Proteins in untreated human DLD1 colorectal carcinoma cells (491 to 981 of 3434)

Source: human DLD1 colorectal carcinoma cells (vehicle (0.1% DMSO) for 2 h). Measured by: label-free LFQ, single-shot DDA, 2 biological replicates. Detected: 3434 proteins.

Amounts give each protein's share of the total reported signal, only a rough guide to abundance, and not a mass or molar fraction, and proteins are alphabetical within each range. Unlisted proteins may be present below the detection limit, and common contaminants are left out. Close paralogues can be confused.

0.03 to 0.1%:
ACO2; ACTN1; AK2; ANXA1; ANXA11; ANXA5; APRT; ARPC2; ASNS; ATP5PD; ATP5PO; BCLAF1; BOLA2; BTF3; BUB3; BZW2; CAT; CCAR2; CDC37; CLUH; CNDP2; COMT; COPB2; CORO1C; CPNE3; CRYZ.
CSRP1; CTNNA1; CTNNB1; CTNND1; DNAJA1; DSG2; EIF2A; EIF3F; EIF3M; EIF4G2; ERP29; ETFA; FARSB; FAT1; FDPS; FKBP1A; FUBP1; GLRX3; GOT1; GRPEL1; GSN; GSS; GSTO1; HNRNPUL1; HNRNPUL2; HPRT1.
HSD17B4; HYOU1; KHDRBS1; LRRC59; LUC7L2; MAP4; MSN; MYO6; NAMPT; NAP1L4; NOLC1; NOP2; NOP56; NQO1; NSUN2; NUDT5; PAFAH1B3; PDLIM5; PGM1; PKP3; PLIN3; PNPT1; PPIF; PSMC3; PSMD12; PSMD7.
PSME2; PSPC1; PUF60; RAB11B/RAB11A; RAB1B; RALY; RANBP2; RANGAP1; RBM25; RPL28; RPL29; RPL37A; RPL38; RPS10/RPS10P5; SARNP; SELENBP1; SEPTIN7; SF1; SNRNP70; SNRPF; SQSTM1; SRSF2; SUB1; TTLL12; TUBB2A; UBE2N/UBE2NL.
UPF1; USP5; YWHAG; YWHAH.

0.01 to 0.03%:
AARS1; ABCF1; ACAA1; ACADVL; ACIN1; ACOT7; ACP1; ACTN4; ACTR1A.
ADAR; ADH5; ADK; ADSL; ADSS2; AGPS; AHSA1; AIFM1; ALDH1B1.
ALDH2; ALDH7A1; ALDH9A1; ANXA7; APEH; API5; ARCN1; ARF4; ARPC1B.
ARPC3; ARPC4; ARPC5; ASS1; ATAD3A; ATOX1; ATP1B3; ATP2A2; ATP5F1C.
ATP5F1D; ATP5PB; ATP5PF; ATP6V1A; ATXN10; ATXN2L; BAG6; BANF1; BCAP31.
BLVRB; BRIX1; BZW1; CALU; CAPZA2; CARS1; CAST; CBR1; CBX5.
CDC42; CDK1; CDV3; CEBPZ; CHCHD3; CHD4; CHMP4B; CHORDC1; CIAPIN1.
CKAP4; CKAP5; CNBP; CNN2; CNPY2; COPB1; COPG1; CORO1B; COX4I1.
COX5A; COX6B1; CPSF6; CRYBG1; CSNK2A1/CSNK2A3; CTPS1; CYB5B; CYC1; CYFIP1.
DAZAP1; DCTN2; DCTPP1; DDAH1; DDT/DDTL; DDX18; DDX19A; DDX42; DDX46.
DEK; DHFR; DIAPH1; DIS3; DKC1; DLD; DLST; DNAJA2; DNAJB1.
DNAJC7; DNM2; DPP3; DSTN; DYNC1I2; DYNLL2; DYNLRB1/DYNLRB2; ECH1; ECPAS.
EEA1; EFHD2; EIF1; EIF1AX; EIF2S2; EIF3G; EIF3H; EIF3J; EIF3K.
EIF4B; EIF4E; EIF5; EIF5B; ELAC2; ELOB; ELOC; EML4; EPHX1.
EPS8L2; ERP44; FAM120A; FARSA; FAU; FEN1; FSCN1; FUBP3; FXR1.
GEMIN5; GGCT; GLOD4; GNB1; GNB2; GNL3; GRHPR; GRSF1; H2AZ2/H2AZ1.
HADH; HADHA; HADHB; HARS1; HDAC2; HEXB; HK1; HK2; HMGA1.
HMGB3; HNRNPH2; HNRNPH3; HSDL2; HUWE1; IARS2; IDE; IDH3A; ITGB1.
ITGB4; JPT1; JPT2; KLC1; KPNA4; LARS1; LASP1; LIG1; LMAN1.
LONP1; LRRC47; LRRFIP1; MAGOHB; MANF; MAP2K1; MAPK1; MARCKS; MARS1.
MCCC2; ME1; ME2; METAP1; MISP; MRPL12; MRTO4; MTA2; MTHFD2.
MTPN; MTREX; MYBBP1A; MYL1/MYL3; MYO1B; MYO1C; MYO1D; MYOF; NAA10.
NAA15; NANS; NAPA; NAT10; NCAPD2; NCBP1; NDUFAB1; NFXL1; NHERF1.
NOC2L; NSF; NSFL1C; NUDT21; NUFIP2; NUP155; NUP93; NUTF2; OSBP.
OTUB1; PABPC4; PABPN1; PACSIN2; PAFAH1B1; PAK2; PAPSS2; PCMT1; PDCD5.
PDHB; PDLIM1; PES1; PFAS; PFKL; PFKM; PGAM5; PGM2; PHF5A.
PKP2; PLS3; PMM2; PMPCB; POP1; PPA2; PPAT; PPID; PPM1G.
PPP2R2A; PRKAR2A; PRMT5; PRPF6; PRPS2; PSAP; PSMA2; PSMB3; PSMB4.
PSMB6; PSMB7; PSMC1; PSMD14; PSMD5; PSMD8; PSME3; PYCR1; RAB14.
RAB2A; RAB7A; RAC1; RAE1; RAP1B/RAP1BL; RBM12; RBM39; RBM4; RBM8A.
RECQL; RPA1; RPL22L1; RPL31; RPL36AL/RPL36A; RPL39P5/RPL39; RPLP1; RPN1; RPN2.
RPS15; RPS23; RPS29; RPS6KA1; RRBP1; RRM2; RRP12; RTN4; RTRAF.
S100A14; S100A16; SAFB; SAFB2; SARS1; SART3; SCP2; SDF4; SDHA.
SEC23B; SEPTIN11; SERPINH1; SF3A3; SFXN1; SHMT1; SHTN1; SKP1; SLC16A1.
SLC25A24; SMARCA5; SMC1A; SMC2; SMC3; SNRNP40; SNRPA1; SNRPC; SNX2.
SORBS3; SORD; SPR; SRI; SRM; SRP72; SRPK1; SRSF5; SRSF9.
STAT1; STAU1; STUB1; SUMO1/SUMO1P1; SUMO2/SUMO4; TAF15; TARDBP; TBL1XR1; TBL3.
TCOF1; TES; TFG; THOP1; TIMM13; TJP1; TJP2; TMOD3; TOMM22.
TOMM34; TOMM40; TOMM70; TOP1; TPD52; TPP2; TRA2B; TRIM25; TRMT112.
TSN; TUBA4A; TWF1; TWF2; TXLNA; TXNDC12; TXNDC17; TXNRD1; TYMS.
U2AF1; U2AF2; U2SURP; UBE2D3/UBE2D2; UBE2I; UBE2K; UBE2L3/UBE2L5; UBE2M; UBE2V2.
UBR4; UCHL3; USO1; USP7; VDAC3; VPS35; WARS1; WDR12; XPNPEP1.
XRN2; YBX3; ZNF207; ZNF326; ZYX.